PPP4R3A – SMEK homolog 1 in Gallus gallus [A0A8V0YRN0]

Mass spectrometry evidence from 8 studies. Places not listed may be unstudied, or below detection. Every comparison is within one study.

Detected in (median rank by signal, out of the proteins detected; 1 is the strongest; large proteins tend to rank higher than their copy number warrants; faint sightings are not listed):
• bursa of Fabricius (Gallus gallus with Reticuloendotheliosis virus) | #950 of 5600 (1 study)
• DT40 cells | #1200 of 5100 (2 studies, 1100 to 1200)
• chondrogenic micromass culture | #1800 of 5900 (1 study)
• midbrain | #2400 of 5800 (1 study)
• liver | #3200 of 5300 (1 study)
• brain | #3500 of 6300 (1 study)

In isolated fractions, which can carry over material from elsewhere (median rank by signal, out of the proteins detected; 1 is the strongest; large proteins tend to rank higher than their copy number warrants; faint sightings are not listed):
• DT40 cells, chromatin | #1100 of 4200 (1 study)

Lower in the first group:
• chondrogenic micromass cultures from chicken embryonic limb bud chondroprogenitor cells; day 15 vs day 1 of chondrogenic culture: 2.5x (n=3)

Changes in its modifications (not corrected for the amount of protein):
• S767 phosphorylation (F1NPW9): chicken embryos (blastoderm); 4 h incubation at 37.8 °C vs diapause: 1.3x lower (n=3)